== Uracil phosphoribosyltransferase (upp), Bacillus subtilis [P39149] ==

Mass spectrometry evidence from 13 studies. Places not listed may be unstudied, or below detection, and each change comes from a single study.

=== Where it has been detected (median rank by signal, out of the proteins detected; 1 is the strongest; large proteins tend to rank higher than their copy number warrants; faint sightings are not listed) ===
* pellicle biofilm	rank 170 of 2500 (1 study)
* cultured cells	rank 260 of 1600 (9 studies, middle half 160 to 320)
* spores and germinating cells	rank 300 of 1500 (1 study)
* spores	rank 370 of 1500 (2 studies, 340 to 400)

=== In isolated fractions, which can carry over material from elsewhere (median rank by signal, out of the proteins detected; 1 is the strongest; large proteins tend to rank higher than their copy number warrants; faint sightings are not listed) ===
* cultured cells, soluble fraction	rank 230 of 1700 (1 study)

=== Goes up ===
* rosA deletion vs wild type [Bacillus subtilis cells grown in LB to mid-exponential phase]: 2-fold (n=3)
* 20 h vs 8 h of biofilm growth [pellicle biofilm of Bacillus subtilis NCIB 3610]: 1.6-fold (n=3)

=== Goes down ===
* ymcA deletion vs wild type, late exponential phase [Bacillus subtilis 168 cells grown in LB]: 1.8-fold (n=4)
* ymcA deletion vs (p)ppGpp0 parent, late exponential phase [Bacillus subtilis 168 cells grown in LB]: 1.6-fold (n=4)